== Beta-glucosidase 12 (LOC107930885) in Gossypium hirsutum [A0A1U8LUC9] ==

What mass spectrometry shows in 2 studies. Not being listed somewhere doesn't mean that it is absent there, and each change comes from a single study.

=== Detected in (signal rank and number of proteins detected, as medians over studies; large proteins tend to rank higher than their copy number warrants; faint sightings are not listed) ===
* pollen, binucleate microspore stage | rank 500 of 4500 (1 study)
* pollen | rank 310 of 810 (1 study)
* pollen, uninucleate microspore stage | rank 2400 of 4400 (1 study)
* pollen, tetrad stage | rank 2700 of 4400 (1 study)